# CHLRE_09g386758v5, Acetolactate synthase in Chlamydomonas reinhardtii

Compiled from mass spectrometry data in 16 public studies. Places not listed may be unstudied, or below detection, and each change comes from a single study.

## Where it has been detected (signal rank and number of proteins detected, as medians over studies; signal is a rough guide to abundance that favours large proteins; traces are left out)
• cultured cells [rank 420 of 2600 (13 studies, middle half 220 to 520)]

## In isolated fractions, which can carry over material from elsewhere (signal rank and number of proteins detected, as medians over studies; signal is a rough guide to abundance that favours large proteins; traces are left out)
• cultured cells, membranes [rank 450 of 1800 (1 study)]
• cultured cells, thylakoids [rank 570 of 2200 (1 study)]

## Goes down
• very low CO2 (24 h) vs high CO2, in wild type — Chlamydomonas reinhardtii CC-4349 cells grown photoautotrophically — 1.6x (n=6)
• very low CO2 (24 h) vs high CO2, in CP12 deletion mutant — Chlamydomonas reinhardtii CC-4349 cells grown photoautotrophically — 1.9x (n=6)

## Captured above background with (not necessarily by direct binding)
• uL5c-HA pull-down vs untagged control, both after 15 min at 40 °C — anti-HA pull-downs of plastid ribosomes (uL5c-HA) from Chlamydomonas reinhardtii CC-1690 cells vs anti-HA pull-downs from Chlamydomonas reinhardtii CC-1690 cells without HA-tagged protein — 6.2x (n=3)
• uL5c-HA pull-down vs untagged control, both after 180 min at 40 °C — anti-HA pull-downs of plastid ribosomes (uL5c-HA) from Chlamydomonas reinhardtii CC-1690 cells vs anti-HA pull-downs from Chlamydomonas reinhardtii CC-1690 cells without HA-tagged protein — 23x (n=3)